**Rab11 family-interacting protein 5 (Rab11fip5) in Mus musculus**

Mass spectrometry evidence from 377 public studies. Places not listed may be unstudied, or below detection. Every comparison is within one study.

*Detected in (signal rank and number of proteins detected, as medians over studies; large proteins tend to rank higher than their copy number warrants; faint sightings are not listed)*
- dorsal root ganglion macrophages  rank 220 of 1900 (1 study)
- hippocampal CA pyramidal cell layer  rank 410 of 3800 (1 study)
- hepatoma cells  rank 660 of 8600 (1 study)
- podocytes  rank 1100 of 7400 (1 study)
- Purkinje cells  rank 660 of 2600 (1 study)
- peritoneal exudate cells  rank 890 of 4700 (1 study)
- peritoneal macrophages  rank 1100 of 6800 (1 study)
- kidney medullary cells  rank 920 of 4200 (1 study)
- cardiac outflow tract  rank 1100 of 6200 (1 study)
- thalamus  rank 1400 of 8800 (1 study)
- orthotopic ovarian tumor  rank 460 of 930 (1 study)
- abscess interface (Mus musculus with Staphylococcus aureus)  rank 740 of 2200 (1 study)
- cultured microglia  rank 1400 of 7000 (1 study)
- kidney tubules  rank 1400 of 6100 (2 studies, 1100 to 1600)
- mIMCD-3 cells  rank 1300 of 5100 (2 studies, 1100 to 1400)
- dentate gyrus granule cell layer  rank 1100 of 3700 (1 study)
- kidney abscess (Mus musculus with Staphylococcus aureus)  rank 870 of 2100 (1 study)
- cultured hippocampal neurons  rank 1300 of 4400 (1 study)
- mammary tumor cells  rank 1000 of 2700 (1 study)
- bone marrow-derived macrophages  rank 1500 of 5600 (10 studies, middle half 1100 to 1900)
- renal proximal tubule cells  rank 920 of 2000 (1 study)
- nucleus pulposus  rank 1300 of 4300 (1 study)
- bEnd.3 cells  rank 1500 of 5300 (2 studies, 1300 to 1700)
- MH22a cells  rank 1700 of 6300 (1 study)
- tendon  rank 1200 of 3000 (2 studies, 430 to 1900)
- midbrain  rank 1600 of 5100 (1 study)
- LM3 cells  rank 1700 of 5800 (1 study)
- peritoneal mast cells  rank 1500 of 4700 (1 study)
- lung fibroblasts  rank 1900 of 7100 (1 study)
- kidney cortex  rank 950 of 1800 (1 study)
- hippocampal neurons  rank 2000 of 7300 (2 studies, 1900 to 2000)
- cerebral cortex  rank 1700 of 5600 (12 studies, middle half 1600 to 2300)
- ventral tegmental area  rank 1300 of 3200 (1 study)
- prefrontal cortex  rank 1700 of 5600 (4 studies, 1300 to 1800)
- ML-1 cells  rank 2000 of 7000 (1 study)
- immortalized bone marrow-derived macrophages  rank 1500 of 3900 (4 studies, 560 to 3100)
- brain  rank 1700 of 5000 (42 studies, middle half 1600 to 2100)
- KP-1 cells  rank 1500 of 3600 (1 study)
- hypothalamus  rank 1900 of 6200 (6 studies, 1600 to 2400)
- tenocytes  rank 2000 of 6200 (1 study)
- macrophages  rank 1900 of 5500 (2 studies, 1500 to 2200)
- cerebellum  rank 1900 of 5700 (8 studies, middle half 1600 to 2400)
- cortical thymic epithelial cells  rank 1400 of 2900 (1 study)
- spinal cord  rank 1500 of 3400 (4 studies, 1300 to 2400)
- cortical astrocytes  rank 2100 of 6500 (1 study)
- left atrium  rank 2000 of 5300 (2 studies, 1900 to 2000)
- N9 microglia  rank 2200 of 6300 (1 study)
- heart left ventricle  rank 1800 of 4200 (3 studies, 1400 to 1900)
- heart  rank 1800 of 4200 (25 studies, middle half 1600 to 2300)
- colon  rank 1900 of 4800 (3 studies, 1400 to 2700)
- small cell lung cancer cells  rank 2100 of 5700 (1 study)
- cardiomyocytes  rank 2100 of 5800 (2 studies, 1700 to 2600)
- glomerulus  rank 2200 of 6200 (4 studies, 1200 to 3300)
- preosteoclasts  rank 2100 of 5600 (1 study)
- striatum  rank 2100 of 5700 (7 studies, 1100 to 3700)
- motor cortex  rank 1300 of 2100 (1 study)
- soleus muscle  rank 2000 of 4900 (4 studies, 1600 to 2800)
- subcutaneous white adipose tissue  rank 2300 of 6100 (3 studies, 1700 to 3300)
- spleen  rank 2600 of 7400 (6 studies, 1700 to 4400)
- gonadal white adipocytes  rank 2600 of 7600 (1 study)
- fibroblasts  rank 2400 of 6400 (2 studies, 2200 to 2500)
- immortalized macrophages  rank 1800 of 3400 (2 studies, 850 to 2700)
- right atrium  rank 2200 of 5500 (2 studies, 2200 to 2300)
- hippocampus  rank 2100 of 4900 (30 studies, middle half 2000 to 2500)
- brain endothelial cells  rank 2100 of 4900 (4 studies, 1000 to 3300)
- kidney  rank 2300 of 5800 (19 studies, middle half 1800 to 2700)
- right ventricle  rank 2200 of 4900 (3 studies, 1800 to 2400)
- gonadal adipose tissue  rank 2500 of 6400 (1 study)
- left ventricle  rank 2200 of 4800 (5 studies, 1400 to 2600)
- epididymal white adipose tissue  rank 2300 of 5500 (4 studies, 2000 to 4800)
- mixed forebrain culture  rank 1800 of 3300 (1 study)
- NIH-3T3 cells  rank 2400 of 5300 (6 studies, 2200 to 3500)
- dorsal root ganglion  rank 3100 of 8800 (2 studies, 2700 to 3500)
- sciatic nerve  rank 2700 of 6700 (4 studies, 1600 to 2800)
- microglia  rank 2600 of 6000 (7 studies, 1200 to 4800)
- frontal cortex  rank 2500 of 5400 (2 studies, 1700 to 3200)
- spinal cord macrophages  rank 3100 of 8400 (1 study)
- KPK cells  rank 2000 of 3700 (1 study)
- pericytes  rank 2400 of 5000 (1 study)
- cortex  rank 2500 of 5400 (2 studies, 2100 to 2900)
- forebrain  rank 3000 of 7600 (1 study)
- Pfa1 cells  rank 2200 of 4100 (1 study)
- dentate gyrus  rank 2100 of 3800 (2 studies, 1900 to 2300)
- nucleus accumbens  rank 2500 of 5400 (1 study)
- embryonic stem cells  rank 2700 of 6100 (7 studies, 2200 to 3800)
- Hoxb8-derived macrophages  rank 2500 of 5100 (2 studies, 2300 to 2800)
- olfactory bulb  rank 2500 of 5200 (2 studies, 1300 to 3700)
- C2C12 myotubes  rank 2600 of 5400 (2 studies, 2100 to 3100)
- RAW264.7 cells  rank 2600 of 5300 (3 studies, 380 to 3400)
- primary myoblasts  rank 2800 of 6000 (1 study)
- calvarial osteoblasts  rank 2500 of 4800 (1 study)
- embryonic fibroblasts  rank 2900 of 6500 (18 studies, middle half 2700 to 3500)
- paw skin  rank 3100 of 6900 (2 studies, 2900 to 3200)
- primary neurons  rank 3500 of 9200 (1 study)
- muscle  rank 2200 of 3500 (1 study)
- blastocyst  rank 2500 of 4400 (3 studies, 1800 to 4200)
- muscle-tendon junction  rank 2200 of 3400 (1 study)
- aorta  rank 2500 of 4600 (2 studies, 2400 to 2600)
- pancreas  rank 3300 of 7900 (1 study)
- visceral adipose tissue  rank 3000 of 6300 (2 studies, 2500 to 3500)
- brown adipose tissue  rank 3100 of 6600 (2 studies, 2600 to 3600)
- ovary  rank 3200 of 6900 (2 studies, 3100 to 3200)
- retina  rank 2900 of 5400 (6 studies, 2500 to 4400)
- cortical neurons  rank 2900 of 5500 (7 studies, 1500 to 3600)
- thoracic aorta  rank 3500 of 7900 (1 study)
- skeletal muscle  rank 2700 of 4600 (5 studies, 2000 to 4000)
- diaphragm  rank 3100 of 6100 (1 study)
- subcutaneous adipose tissue  rank 3200 of 6200 (2 studies, 2500 to 3800)
- cortico-hippocampal neurons  rank 2500 of 3800 (1 study)
- adipose tissue  rank 3300 of 6500 (1 study)
- Hepa 1-6 cells  rank 3600 of 7800 (1 study)
- muscle stem cells  rank 3500 of 6900 (1 study)
- cortical neurons (Mus musculus with West Nile virus)  rank 3000 of 4800 (1 study)
- testis  rank 3800 of 7800 (4 studies, 2100 to 4700)
- GT1-7 cells  rank 2800 of 4200 (1 study)
- cortical cultures  rank 2800 of 4200 (1 study)
- C2C12 cells  rank 3400 of 6100 (2 studies, 3300 to 3500)
- cortical cultures (Mus musculus with Human alphaherpesvirus 1)  rank 2800 of 4100 (1 study)
- lung tumor  rank 3400 of 5500 (1 study)
- glomeruli  rank 4600 of 9700 (1 study)
- IMG microglial cells  rank 4200 of 7700 (2 studies, 3900 to 4500)
- lung  rank 4000 of 6800 (10 studies, middle half 2600 to 4800)
- neural retina  rank 3900 of 6200 (2 studies, 3000 to 4700)
- BV-2 cells  rank 4200 of 7100 (2 studies, 3900 to 4400)
- large intestine  rank 4300 of 7300 (1 study)
- J774A.1 cells  rank 3900 of 5900 (1 study)
- mammary xenograft tumor (Homo sapiens with Mus musculus)  rank 4700 of 8300 (1 study)
- pancreatic cancer cells  rank 4400 of 7100 (1 study)
- kidney glomerulus  rank 4900 of 8800 (1 study)
- stomach  rank 4600 of 7700 (3 studies, 4300 to 5300)
- spermatogonia  rank 4700 of 7300 (1 study)
- round spermatids  rank 4800 of 7000 (1 study)
- thymus  rank 5500 of 7900 (2 studies, 5400 to 5500)

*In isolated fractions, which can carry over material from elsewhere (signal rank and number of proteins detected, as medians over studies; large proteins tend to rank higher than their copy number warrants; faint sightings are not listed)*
- bone marrow-derived dendritic cells, phagosomes  rank 310 of 2300 (1 study)
- hippocampus, synaptosomes  rank 380 of 3100 (2 studies, 120 to 630)
- brain, membranes  rank 530 of 4300 (2 studies, 460 to 600)
- bone marrow-derived macrophages, phagosomes  rank 390 of 2100 (1 study)
- hippocampus, P2 membrane fraction  rank 460 of 2900 (1 study)
- dermal microvascular endothelial cells, extracellular vesicles  rank 510 of 3300 (1 study)
- kidney, nuclear extract  rank 930 of 7200 (1 study)
- cerebral cortex, synaptic fraction  rank 450 of 1700 (1 study)
- urinary bladder, integral membranes  rank 500 of 1800 (1 study)
- small intestinal epithelial cells, membranes  rank 940 of 6400 (1 study)
- cerebral cortex, synaptoneurosomes  rank 1200 of 8600 (1 study)
- bone marrow, membranes  rank 1300 of 8900 (1 study)
- heart, membranes  rank 970 of 4900 (1 study)
- inferior colliculus, synaptosome-enriched P2 fraction  rank 1100 of 4700 (1 study)
- liver, nuclear extract  rank 1700 of 6500 (1 study)
- small intestinal epithelial cells, cytosol  rank 1500 of 4900 (1 study)
- gonadal white adipocytes, culture medium  rank 1900 of 6900 (1 study)
- cerebral cortex, synaptosomes  rank 2100 of 8100 (1 study)
- cerebral cortex, cytosol  rank 2300 of 8200 (1 study)

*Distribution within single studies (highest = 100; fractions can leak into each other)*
- brain 100, kidney 82, liver 32
- cultured microglia 100, BV-2 cells 9, microglia 3
- brain 100, kidney 80, liver 29
- kidney 100, brain 89, subcutaneous white adipose tissue 66, heart 66, down to bone marrow 13
- tectum 100, cerebellum 75, frontal cortex 64, striatum 56, down to olfactory bulb 46

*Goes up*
- brain of C57BL/6J mice | 4 weeks vs 1 week of age | 1.6x (n=9)
- interscapular brown adipose tissue of mice | high-fat diet vs normal chow diet | 1.4x (n=4)
- activated CD8+ T cells isolated from spleen and lymph nodes of mice | D-alpha-hydroxybutyrate vs control | quantified only in DAHB (n=3)
- distal colon of mice | treated vs untreated | 1.8x (n=8)
- mouse embryonic fibroblasts and early iPSC colonies during reprogramming with Yamanaka factors | CYLD-deficient vs wild-type, day 3 of reprogramming | 1.7x (n=3)
- mouse embryonic fibroblasts and early iPSC colonies during reprogramming with Yamanaka factors | day 3 vs day 0 of reprogramming, CYLD-deficient | 1.7x (n=3)
- immortalized mouse embryonic fibroblasts | Lonp1 siRNA knockdown (48 h) vs non-targeting siRNA | 1.8x (n=3)
- immortalized mouse embryonic fibroblasts | Clpp knockout plus Lonp1 knockdown vs control | 1.5x (n=3)
- immortalized mouse embryonic fibroblasts | Lonp1 siRNA knockdown vs non-targeting siRNA, both in Clpp knockout cells | 1.5x (n=3)
- mouse embryonic fibroblasts | 1.5 mM IMT (48 h) vs untreated control | 1.8x (n=4)
- 46C mouse embryonic stem cells | 2i + LIF medium vs serum + LIF medium | 3.1x (n=2)
- epididymal visceral white adipose tissue of mice | 8 weeks high-fat diet vs 8 weeks regular chow | 14x (n=5)
- epididymal visceral white adipose tissue of mice | 4 weeks high-fat diet then 4 weeks chow vs 8 weeks regular chow | 14x (n=5)
- mouse EPP2 pancreatic cancer cells with doxycycline-induced Cas9 | Ctu1 knockout vs control, both with 50 nM rapamycin | 1.9x (n=5)
- mouse EPP2 pancreatic cancer cells with doxycycline-induced Cas9 | Elp3 knockout vs control, both with 50 nM rapamycin | 1.7x (n=5)
- mouse EPP2 pancreatic cancer cells with doxycycline-induced Cas9 | 50 nM rapamycin (40 h) vs DMSO in Ctu1 knockout cells | 1.6x (n=5)
- mouse MH22a hepatoma cells | tirapazamine-resistant subline (kept in 5 µM tirapazamine) vs parental line | 1.5x (n=3)
- neocortex lysate of CD-1 mice | E15.5 vs E14 | 1.7x (n=3)
- pancreas of mice | cerulein-induced acute pancreatitis vs sham | 2.6x (n=6)
- proximal colon of mice | treated vs untreated | 1.7x (n=8)
- mouse RAW264.7 macrophage cell line | IL-4 (48 h) vs untreated | 3.7x (n=3, technical repeats)
- RAW264.7-Dox-Cas9 mouse macrophage cells with Cas9 induced by doxycycline | Psmb7 knockout vs ROSA control knockout, both stimulated with LPS | 2x (n=3)
- sorted male germ cells from mouse testis | zygotene vs leptotene spermatocytes | 5.8x (n=3)
- sorted male germ cells from mouse testis | early pachytene vs zygotene spermatocytes | 4.2x (n=3)
- in vitro polarised CD4+ T cells from spleen and lymph nodes of mice | HDAC1 knockout vs wild type, under classical Th2 polarisation | 3.7x (n=4)

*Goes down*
- C2C12 mouse myotubes | sorafenib vs DMSO | 2x (n=3)
- mouse embryonic stem cells (E14TG2a) differentiated towards epiblast-like cells | 24 h of epiblast-like cell induction vs untreated | 3.3x (n=4)
- mouse embryonic stem cells (E14TG2a) differentiated towards epiblast-like cells | 48 h of epiblast-like cell induction vs untreated | 28x (n=4)
- mouse E14Tg2a embryonic stem cells | serum/LIF steady state vs 2iL ground state | 19x (n=3)
- mouse E14Tg2a embryonic stem cells | epiblast-like stem cells (72 h) vs 2iL ground state | quantified only in 2iL ground state (n=3)
- mouse E14Tg2a embryonic stem cells | 2iL to serum/LIF for 1 day vs 2iL | 4.5x (n=3)
- mouse E14Tg2a embryonic stem cells | 2iL to serum/LIF for 3 days vs 2iL | quantified only in 2iL ground state (n=3)
- mouse E14Tg2a embryonic stem cells | 2iL to serum/LIF for 7 days vs 2iL | 19x (n=3)
- female 1.8 XX mouse embryonic stem cells | XO vs XX wild type | quantified only in XX wild type (n=6)
- immortalized adult-derived mouse microglial (IMG) cells | LPS (24 h) vs untreated, in wild type cells | 1.9x (n=3)
- immortalized adult-derived mouse microglial (IMG) cells | LPS (24 h) vs untreated, in Kdm5b knockout cells | 1.9x (n=3)
- immortalized mouse macrophages (wild type) | LPS (6 h) vs untreated | 3x (n=3)
- immortalized mouse macrophages (wild type) | LPS (24 h) vs untreated | 3.5x (n=3)
- immortalized mouse macrophages with CRISPR MARCKS knockout | LPS (6 h) vs untreated, in MARCKS knockout cells | 2.6x (n=3)
- distant normal liver tissue of mice with hepatocellular carcinoma | HCC recurrence vs no recurrence | 3.1x (n=7)
- mouse macrophages in culture | Neisseria OMVs (50 µg/mL, 24 h) vs PBS | 1.5x (n=3)
- oocyte-like cells (mini-oocytes) induced in culture from mouse embryonic stem cells vs fully grown oocytes collected from ovaries of mice | 8F mini-oocytes (day 21) vs in vivo fully grown oocytes | 2.5x (n=3)

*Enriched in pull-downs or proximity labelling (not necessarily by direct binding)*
- streptavidin pull-downs from brainstem of adult mice | TH-Cre;Rosa26-TurboID biotinylated-protein pull-down vs wild-type without TurboID | 2.8x (n=3)
- anti-FLAG pull-downs from mouse C2C12 myotubes expressing FLAG-C18ORF25 vs anti-FLAG pull-downs from mouse C2C12 myotubes expressing FLAG-GFP | FLAG-C18ORF25 pull-down vs FLAG-GFP alone, basal state | 8.3x (n=4)
- anti-AP-2 alpha and control IgG immunoprecipitates from cerebellum of 8-week-old wild-type mice | AP-2 alpha immunoprecipitation vs control IgG immunoprecipitation | quantified only in AP-2 alpha IP (n=4)
- anti-FLAG pull-downs from mouse embryonic fibroblasts | HDAC1-FLAG pull-down vs control pull-down | 6.5x (n=4)
- streptavidin pull-downs of biotinylated proteins from mouse im-PSC-C2 pancreatic fibroblasts | BirA*-p130Cas proximity labelling vs BirA* alone | 5.7x (n=3)
- streptavidin pull-downs of nuclear fractions from mouse squamous cell carcinoma cells expressing FAK | Hic-5-BirA* pull-down vs BirA* empty vector pull-down | 4.4x (n=3)
- streptavidin pull-downs from sternocleidomastoid muscle of biotin-injected mice | neurofascin-155-TurboID proximity labelling vs no-TurboID control | quantified only in Nfasc-TurboID (n=2)
- streptavidin pull-downs of APEX2-biotinylated proteins from the substantia nigra pars compacta of adult mice with Anxa1-Cre-targeted dopamine neurons | Anxa1-Cre APEX2 pull-down vs Cre-negative control, Lrrk2 G2019S vehicle | 5.1x (n=3)
- streptavidin pull-downs from ventral midbrain of adult mice with APEX2 expressed in dopaminergic neurons | APEX2 labeling vs APEX2-negative control | quantified only in VM APEX2 (n=4)

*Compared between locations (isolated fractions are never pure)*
- Mus musculus | cTECs vs mTECs | 1.4x higher (n=3)
- Mus musculus | dentate gyrus granule cells vs CA pyramidal cells | 3.4x lower (n=2)
- Mus musculus nuclear extract | kidney vs liver, ZT4 | 2.2x higher (n=3)
- Mus musculus nuclear extract | kidney vs liver, ZT7 | 5.9x higher (n=3)
- heart tissue of mice | left atrium vs left ventricle | 1.6x lower (n=3)
- Mus musculus | liver vs brain | 3.1x lower (n=2)
- Mus musculus | liver vs brain | 3.5x lower (n=2)
- Mus musculus | sorted mast cells vs total peritoneal exudate cells | 2.2x lower (n=6)

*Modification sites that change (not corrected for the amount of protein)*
- S176 phosphorylation (Q8R361): brain (anterior left hemisphere) of mice | P301S (PS19) tauopathy model vs wild type | 2.3x higher (n=4)
- S176 phosphorylation (Q8R361): cortex of 4-6 week-old mice | TrkC D240A;D242A knock-in vs wild type | 1.4x higher (n=4)
- S188 phosphorylation (Q8R361): cultured hippocampal neurons from mouse embryos (DIV21) | high KCl (56 mM, 5 min) vs low KCl (5.6 mM, 5 min) | 3.6x lower (n=4)
- S188 phosphorylation (Q8R361): mouse NIH3T3 cell clones stably expressing human Erk1 | day 3 vs day 1 after plating, Erk1 R84H | 6.7x lower (n=3)
- S188 phosphorylation (Q8R361): mouse NIH3T3 cell clones stably expressing human Erk1 | BVD-523 vs no inhibitor, Erk1 R84S, day 3 | 4.1x lower (n=3)
- S188 phosphorylation (Q8R361): mouse NMuMG mammary epithelial cells stably expressing the indicated construct | full-length Fgfr2 overexpression vs GFP | 1.6x higher (n=4)
- S188 phosphorylation (Q8R361): mouse NMuMG mammary epithelial cells stably expressing the indicated construct | Fgfr2 lacking exon 18 overexpression vs GFP | 2x higher (n=4)
- S188 phosphorylation (Q8R361): mouse NMuMG mammary epithelial cells stably expressing the indicated construct | Fgfr2 lacking exon 18 fused to Bicc1 vs full-length Fgfr2 fused to Bicc1 | 1.6x higher (n=3)
- S209 phosphorylation (Q8R361): cultured hippocampal neurons from mouse embryos (DIV21) | high KCl (56 mM, 5 min) vs low KCl (5.6 mM, 5 min) | 1.4x lower (n=4)
- S209 phosphorylation (Q8R361): hippocampus of 4-week-old mice | TrkC D240A;D242A knock-in vs wild type | 1.4x higher (n=4)
- S278 phosphorylation (Q8R361): brain (anterior left hemisphere) of mice | P301S (PS19) tauopathy model vs wild type | 3.9x higher (n=4)
- S278 phosphorylation (Q8R361): cultured hippocampal neurons from mouse embryos (DIV21) | high KCl (56 mM, 5 min) vs low KCl (5.6 mM, 5 min) | 1.3x lower (n=4)
- S296 phosphorylation (Q8R361): mouse 3T3-L1 adipocytes differentiated in culture | insulin (100 nM, 10 min) vs no insulin, in dexamethasone-treated cells | 1.8x higher (n=4)
- S296 phosphorylation (Q8R361): mouse 3T3-L1 adipocytes differentiated in culture | chronic insulin vs untreated, both insulin-stimulated | 1.5x higher (n=4)
- S296 phosphorylation (Q8R361): mouse 3T3-L1 adipocytes differentiated in culture | dexamethasone vs untreated, both unstimulated | 2.1x lower (n=4)
- S296 phosphorylation (Q8R361): cortex of 4-6 week-old mice | TrkC D240A;D242A knock-in vs wild type | 1.5x higher (n=4)
- S296 phosphorylation (Q8R361): mouse embryonic stem cells (E14TG2a) differentiated towards epiblast-like cells | 72 h of epiblast-like cell induction vs untreated | quantified only in 0 min (n=4)
- S296 phosphorylation (Q8R361): cultured hippocampal neurons from mouse embryos (DIV21) | high KCl (56 mM, 5 min) vs low KCl (5.6 mM, 5 min) | 1.8x lower (n=4)
- S307 phosphorylation (Q8R361): mouse 3T3-L1 adipocytes differentiated in culture | chronic insulin vs untreated, both insulin-stimulated | 1.8x higher (n=4)
- S307 phosphorylation (Q8R361): mouse 3T3-L1 adipocytes differentiated in culture | TNF vs untreated, both insulin-stimulated | 1.7x higher (n=4)
- S307 phosphorylation (Q8R361): mouse 3T3-L1 adipocytes differentiated in culture | TNF vs untreated, both unstimulated | 1.7x higher (n=4)
- S307 phosphorylation (Q8R361): mouse embryonic stem cells (E14TG2a) differentiated towards epiblast-like cells | 24 h of epiblast-like cell induction vs untreated | 3.9x lower (n=4)
- S396 phosphorylation (Q8R361): ULK1/ULK2 double knockout mouse embryonic fibroblasts | human ULK1 re-expression vs vector control, both starved in HBSS | 2.4x higher (n=5)
- S439 phosphorylation (Q8R361): ULK1/ULK2 double knockout mouse embryonic fibroblasts | human ULK1 re-expression vs vector control, both starved in HBSS | 7.2x higher (n=5)
- S474 phosphorylation (Q8R361): mouse NMuMG mammary epithelial cells stably expressing the indicated construct | full-length Fgfr2 overexpression vs GFP | 1.7x higher (n=4)
- S474 phosphorylation (Q8R361): mouse NMuMG mammary epithelial cells stably expressing the indicated construct | Fgfr2 lacking exon 18 overexpression vs GFP | 2.6x higher (n=4)
- S474 phosphorylation (Q8R361): mouse NMuMG mammary epithelial cells stably expressing the indicated construct | Fgfr2 lacking exon 18 vs full-length Fgfr2 | 1.5x higher (n=4)
- S480 phosphorylation (Q8R361): mouse 3T3-L1 adipocytes differentiated in culture | chronic insulin vs untreated, both insulin-stimulated | 2x higher (n=4)
- S480 phosphorylation (Q8R361): mouse 3T3-L1 adipocytes differentiated in culture | TNF vs untreated, both insulin-stimulated | 2.3x higher (n=4)
- S480 phosphorylation (Q8R361): mouse 3T3-L1 adipocytes differentiated in culture | dexamethasone vs untreated, both unstimulated | 2.8x lower (n=4)
- S480 phosphorylation (Q8R361): mouse 3T3-L1 adipocytes differentiated in culture | TNF vs untreated, both unstimulated | 1.8x higher (n=4)
- S480 phosphorylation (Q8R361): mouse embryonic stem cells (E14TG2a) differentiated towards epiblast-like cells | 72 h of epiblast-like cell induction vs untreated | quantified only in 0 min (n=4)
- S480 phosphorylation (Q8R361): left ventricle tissue of adult mice | enalapril and metoprolol vs saline, in sham-operated mice | 3.5x higher (n=6)
- S480 phosphorylation (Q8R361): hippocampus of adult male C57BL/6N mice | pilocarpine-induced status epilepticus vs mock treatment, both 4 h after, diazepam given to both | 1.4x lower (n=4)
- S480 phosphorylation (Q8R361): hippocampus of adult male C57BL/6N mice | pilocarpine-induced status epilepticus vs mock treatment, both 24 h after, diazepam given to both | 1.3x lower (n=4)
- S480 phosphorylation (Q8R361): muscle bundles of mice | compound 258 (2 h) vs vehicle (2 h) | 2.5x lower (n=5)
- S480 phosphorylation (Q8R361): mouse NMuMG mammary epithelial cells stably expressing the indicated construct | full-length Fgfr2 overexpression vs GFP | 1.7x higher (n=4)
- S480 phosphorylation (Q8R361): mouse NMuMG mammary epithelial cells stably expressing the indicated construct | Fgfr2 lacking exon 18 overexpression vs GFP | 2.8x higher (n=4)
- S480 phosphorylation (Q8R361): mouse NMuMG mammary epithelial cells stably expressing the indicated construct | Fgfr2 lacking exon 18 vs full-length Fgfr2 | 1.6x higher (n=4)
- S486 phosphorylation (Q8R361): mouse embryonic stem cells (E14TG2a) differentiated towards epiblast-like cells | 72 h of epiblast-like cell induction vs untreated | quantified only in 0 min (n=4)
- S486 phosphorylation (Q8R361): mouse NMuMG mammary epithelial cells stably expressing the indicated construct | Fgfr2 lacking exon 18 fused to Bicc1 vs full-length Fgfr2 fused to Bicc1 | 1.7x higher (n=3)
- S491 phosphorylation (Q8R361): ULK1/ULK2 double knockout mouse embryonic fibroblasts | HBSS starvation (1 h) vs fed DMEM, in ULK1-re-expressing cells | 1.5x higher (n=5)
- S530 phosphorylation (Q8R361): mouse 3T3-L1 adipocytes differentiated in culture | TNF vs untreated, both insulin-stimulated | 2.4x higher (n=4)
- S530 phosphorylation (Q8R361): mouse 3T3-L1 adipocytes differentiated in culture | TNF vs untreated, both unstimulated | 2.6x higher (n=4)
- S530 phosphorylation (Q8R361): mouse embryonic stem cells (E14TG2a) differentiated towards epiblast-like cells | 24 h of epiblast-like cell induction vs untreated | 3.9x lower (n=4)
- S530 phosphorylation (Q8R361): mouse embryonic stem cells (E14TG2a) differentiated towards epiblast-like cells | 72 h of epiblast-like cell induction vs untreated | quantified only in 0 min (n=4)
- S539 phosphorylation (Q8R361): mouse NIH3T3 cell clones stably expressing human Erk1 | BVD-523 vs no inhibitor, Erk1 R84S, day 3 | 4.8x lower (n=3)
- S541 phosphorylation (Q8R361): Erk1-knockout, Erk2-null mouse embryonic stem cells expressing analogue-sensitive Erk2 Q103A and inducible cRAF-ErT2 | 4OHT induction of cRAF-ErT2 (2 h) vs non-induced, both with DMSO | 3.3x higher (n=3)
- S541 phosphorylation (Q8R361): Erk1-knockout, Erk2-null mouse embryonic stem cells expressing analogue-sensitive Erk2 Q103A and inducible cRAF-ErT2 | 1-NM-PP1 vs DMSO pretreatment, both with 4OHT induction | 2.3x lower (n=3)
- S545 phosphorylation (Q8R361): Erk1-knockout, Erk2-null mouse embryonic stem cells expressing analogue-sensitive Erk2 Q103A and inducible cRAF-ErT2 | 4OHT induction of cRAF-ErT2 (2 h) vs non-induced, both with DMSO | 2.4x lower (n=3)
- S545 phosphorylation (Q8R361): cultured hippocampal neurons from mouse embryos (DIV21) | high KCl (56 mM, 5 min) vs low KCl (5.6 mM, 5 min) | 1.5x higher (n=4)
- S640 phosphorylation (Q8R361): mouse 3T3-L1 adipocytes differentiated in culture | insulin (100 nM, 10 min) vs no insulin, in MPQ-treated cells | 1.6x higher (n=4)
- S640 phosphorylation (Q8R361): mouse 3T3-L1 adipocytes differentiated in culture | dexamethasone vs untreated, both insulin-stimulated | 2x lower (n=4)
- S640 phosphorylation (Q8R361): Erk1-knockout, Erk2-null mouse embryonic stem cells expressing analogue-sensitive Erk2 Q103A and inducible cRAF-ErT2 | 4OHT induction of cRAF-ErT2 (2 h) vs non-induced, both with DMSO | 2.3x higher (n=3)
- S640 phosphorylation (Q8R361): Erk1-knockout, Erk2-null mouse embryonic stem cells expressing analogue-sensitive Erk2 Q103A and inducible cRAF-ErT2 | 1-NM-PP1 vs DMSO pretreatment, both with 4OHT induction | 1.8x lower (n=3)
- S640 phosphorylation (Q8R361): hippocampus of adult male C57BL/6N mice | pilocarpine-induced status epilepticus vs mock treatment, both 4 h after, diazepam given to both | 1.3x higher (n=4)
- S640 phosphorylation (Q8R361): quiescent primary lung fibroblasts from mice, grown to confluence in culture | 450 mOsm/l medium vs 350 mOsm/l control, both at 37 °C | 1.3x lower (n=2)
- S640 phosphorylation (Q8R361): mouse NIH3T3 cell clones stably expressing human Erk1 | BVD-523 vs no inhibitor, wild-type Erk1, day 3 | 6.8x lower (n=3)
- S640 phosphorylation (Q8R361): mouse NIH3T3 cell clones stably expressing human Erk1 | BVD-523 vs no inhibitor, Erk1 R84S, day 3 | 2.7x lower (n=3)
- S640 phosphorylation (Q8R361): mouse NMuMG mammary epithelial cells stably expressing the indicated construct | Fgfr2 lacking exon 18 fused to Bicc1 vs full-length Fgfr2 fused to Bicc1 | 2x higher (n=3)
- T305 phosphorylation (Q8R361): Erk1-knockout, Erk2-null mouse embryonic stem cells expressing analogue-sensitive Erk2 Q103A and inducible cRAF-ErT2 | 4OHT induction of cRAF-ErT2 (2 h) vs non-induced, both with DMSO | 1.9x higher (n=3)
- T305 phosphorylation (Q8R361): Erk1-knockout, Erk2-null mouse embryonic stem cells expressing analogue-sensitive Erk2 Q103A and inducible cRAF-ErT2 | 1-NM-PP1 vs DMSO pretreatment, both with 4OHT induction | 1.5x lower (n=3)
- Y344 phosphotyrosine (Q8R361): mouse NMuMG mammary epithelial cells stably expressing the indicated construct | Fgfr2 lacking exon 18 vs full-length Fgfr2 | 2.1x higher (n=3)